# Mus musculus Heparan-sulfate 6-O-sulfotransferase 2 (Hs6st2)

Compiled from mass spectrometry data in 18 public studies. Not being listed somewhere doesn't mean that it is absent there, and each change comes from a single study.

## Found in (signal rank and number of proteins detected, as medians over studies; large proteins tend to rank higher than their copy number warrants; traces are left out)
granulosa cells; no. 1700 of 3200 (1 study)
podocytes; no. 3400 of 7400 (1 study)
lung fibroblasts; no. 3600 of 7100 (1 study)
cortical neurons; no. 4200 of 8600 (1 study)
embryonic fibroblasts; no. 4000 of 7500 (6 studies, 1800 to 5000)
tenocytes; no. 4300 of 6200 (1 study)
striatum; no. 5100 of 7700 (2 studies, 4300 to 5900)
testis; no. 5600 of 8600 (1 study)

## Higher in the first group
osmotic stress (sucrose 450 mosm/L, 24 h) vs control medium, both mock transfected — mouse embryonic fibroblast (MEF) cells — 12× (n=5)
osmotic stress (sucrose 450 mosm/L, 24 h) vs control medium, both Bpgm knockdown — mouse embryonic fibroblast (MEF) cells — 2.3× (n=5)

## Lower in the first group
BB94 vs DMSO — conditioned medium of cultured pancreatic cancer cells derived from KPCP mouse tumors — 2.4× (n=3)

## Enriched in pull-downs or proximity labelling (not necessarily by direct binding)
APEX2-CDK3 proximity labeling vs control AAV — biotin-phenol proximity-labeled streptavidin pull-downs from AAV-infected primary mouse cortical neurons — quantified only in APEX2-CDK3 (n=3)
TurboID pull-down vs general negative control — TurboID streptavidin pull-downs from mouse embryonic fibroblast cells — 3× (n=5)